# GRound-Like (Grd related) (grl-15), Caenorhabditis elegans

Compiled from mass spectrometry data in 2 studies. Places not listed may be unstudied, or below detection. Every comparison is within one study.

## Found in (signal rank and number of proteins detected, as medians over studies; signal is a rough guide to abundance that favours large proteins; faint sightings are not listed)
young adult  no. 2500 of 5400 (1 study)
whole animal  no. 3600 of 6000 (1 study)

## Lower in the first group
1-day-old adult Caenorhabditis elegans wild-type worms | cisplatin (300 ug/ml, 6 h) vs untreated | 18× (n=4)
1-day-old adult Caenorhabditis elegans sek-1 mutant worms | cisplatin (300 ug/ml, 6 h) vs untreated, in sek-1 mutants | 4.4× (n=4)